## FAM91A1 – Family with sequence similarity 91 member A1 in Chlorocebus sabaeus

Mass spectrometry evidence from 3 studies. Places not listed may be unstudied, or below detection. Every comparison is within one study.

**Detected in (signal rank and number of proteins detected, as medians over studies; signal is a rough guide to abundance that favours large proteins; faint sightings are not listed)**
Vero E6 cells (Chlorocebus sabaeus with Severe acute respiratory syndrome coronavirus 2): rank 2300 of 5200 (2 studies, 2000 to 2600)
Vero E6 cells: rank 2300 of 5100 (2 studies, 1600 to 2900)
COS-7 cells: rank 3600 of 7900 (1 study)